Dmel\CG8128 (FI03680p), Drosophila melanogaster

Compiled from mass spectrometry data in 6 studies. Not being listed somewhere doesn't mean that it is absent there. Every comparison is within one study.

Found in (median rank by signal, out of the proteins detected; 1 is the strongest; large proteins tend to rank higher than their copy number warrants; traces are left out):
- larva [rank 990 of 5100 (2 studies, 780 to 1200)]
- prepupa [rank 2100 of 6900 (1 study)]
- head [rank 1800 of 5100 (2 studies, 1400 to 2100)]
- testis [rank 3600 of 5700 (1 study)]

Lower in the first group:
- indirect flight muscles of adult Drosophila melanogaster; salm knockdown vs wild type: 2.5x (n=2)

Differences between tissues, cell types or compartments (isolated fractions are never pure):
- Drosophila melanogaster; jump muscle vs flight muscle: 5.3x lower (n=2)